Peptidase_M28 domain-containing protein (ERMP1) in Gallus gallus

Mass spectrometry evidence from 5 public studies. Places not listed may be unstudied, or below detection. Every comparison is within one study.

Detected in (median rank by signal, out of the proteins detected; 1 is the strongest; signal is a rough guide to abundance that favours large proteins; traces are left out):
  midbrain	rank 3100 of 5800 (1 study)
  bursa of Fabricius (Gallus gallus with Reticuloendotheliosis virus)	rank 3100 of 5600 (1 study)
  liver	rank 3100 of 5300 (1 study)

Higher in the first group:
  day 15 vs day 1 of chondrogenic culture [chondrogenic micromass cultures from chicken embryonic limb bud chondroprogenitor cells]: 2× (n=3)
  day 6 vs day 1 of chondrogenic culture [chondrogenic micromass cultures from chicken embryonic limb bud chondroprogenitor cells]: 2.1× (n=3)

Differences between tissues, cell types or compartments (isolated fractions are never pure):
  migrasomes (collagen) vs cell body [Gallus gallus embryo cells]: 3.3× higher (n=3)
  migrasomes (trypsin) vs cell body [Gallus gallus embryo cells]: 2.6× higher (n=2)